== Glycine max LOC100801962 (2Fe-2S ferredoxin-type domain-containing protein) [I1KYX9] ==

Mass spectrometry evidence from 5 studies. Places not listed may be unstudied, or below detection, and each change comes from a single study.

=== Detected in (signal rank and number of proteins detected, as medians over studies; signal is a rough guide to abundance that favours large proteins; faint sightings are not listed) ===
- leaf — rank 1200 of 7200 (1 study)
- root — rank 1100 of 5500 (1 study)
- radicle — rank 990 of 3100 (1 study)
- alternative protein food — rank 1300 of 4300 (1 study)
- seed — rank 1300 of 3500 (1 study)